== Sus scrofa VBP1 – Prefoldin subunit 3 ==

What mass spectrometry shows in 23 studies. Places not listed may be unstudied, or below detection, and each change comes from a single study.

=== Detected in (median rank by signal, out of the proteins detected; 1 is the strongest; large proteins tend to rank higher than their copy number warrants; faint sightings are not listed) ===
- endometrium | #820 of 5100 (1 study)
- fermented sausage (Sus scrofa with Lactococcus lactis) | #510 of 1900 (1 study)
- pancreatic ductal organoids | #1100 of 8300 (1 study)
- skeletal muscle | #710 of 3000 (1 study)
- heart left ventricle | #780 of 3500 (1 study)
- distal colon | #740 of 3200 (1 study)
- right ventricle | #1100 of 5000 (1 study)
- left ventricle | #1100 of 5000 (1 study)
- left atrium | #1100 of 5200 (1 study)
- pancreas | #1300 of 6500 (2 studies, 1000 to 1600)
- right atrium | #1200 of 5200 (1 study)
- anterior pituitary cells | #1500 of 6400 (1 study)
- longissimus dorsi muscle | #1400 of 5100 (1 study)
- proximal colon | #1300 of 3500 (1 study)
- peripheral blood mononuclear cells | #1400 of 2800 (1 study)
- stomach pylorus | #1400 of 3000 (1 study)
- liver | #2000 of 5600 (1 study)
- lung | #1800 of 4200 (2 studies, 1300 to 2200)
- lung | #1800 of 4600 (1 study)
- IPEC-J2 cells | #1300 of 2000 (1 study)
- granulosa cells | #1800 of 3700 (2 studies, 1500 to 2000)
- duodenum | #1700 of 3500 (1 study)
- IPEC-J2 cells (Sus scrofa with Salmonella enterica) | #1400 of 2100 (1 study)
- lung lower lobe | #1700 of 3200 (1 study)
- lung upper lobe | #1700 of 2900 (1 study)
- stomach fundus | #1600 of 2400 (1 study)
- airway leukocytes | #1600 of 2400 (1 study)
- cecum | #2000 of 3500 (1 study)
- kidney | #2100 of 3300 (1 study)
- caudate nucleus | #2600 of 5100 (1 study)
- cerebral cortex | #2500 of 4600 (1 study)
- pituitary gland | #3100 of 6400 (1 study)